**rfc2, MGC81391 protein, Xenopus laevis**

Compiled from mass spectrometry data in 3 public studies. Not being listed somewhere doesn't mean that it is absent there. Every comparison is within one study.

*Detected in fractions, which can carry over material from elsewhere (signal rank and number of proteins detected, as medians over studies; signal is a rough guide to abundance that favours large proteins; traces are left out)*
- egg extract, chromatin	#51 of 1100 (2 studies, 26 to 76)

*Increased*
- UV-C irradiated DNA vs untreated DNA, in sperm chromatin re-isolated from Xenopus laevis egg extract: 4.9-fold (n=4)
- UV-C (2000 J/m2) treated vs untreated sperm chromatin, both in mock-depleted extract, in chromatin-bound proteins from sperm chromatin incubated in Xenopus laevis egg extract: 2.9-fold (n=4)

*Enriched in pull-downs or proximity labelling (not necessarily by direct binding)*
- SCAI-C antibody pull-down vs control IgG, in antibody pull-downs from Xenopus laevis egg extract: 33-fold (n=4)
- DNA beads vs control, in DNA-bead pull-downs from Xenopus laevis egg extract: 13-fold (n=4)